# Bordetella pertussis Large ribosomal subunit protein bL28 (rpmB)

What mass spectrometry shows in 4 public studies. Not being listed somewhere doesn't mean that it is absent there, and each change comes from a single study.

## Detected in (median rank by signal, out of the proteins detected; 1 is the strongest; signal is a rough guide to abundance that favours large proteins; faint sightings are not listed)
• cultured cells; no. 660 of 1500 (4 studies, 370 to 1000)

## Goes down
• Bordetella pertussis Tohama I cultured in Steiner-Scholte medium; iron-depleted vs iron-replete medium, hfq mutant: 1.5-fold (n=4)
• Bordetella pertussis Tohama I bacterial cells grown in Stainer-Scholte medium; JN1 rplN 5'-UTR mutant vs wild type: 2.2-fold (n=3)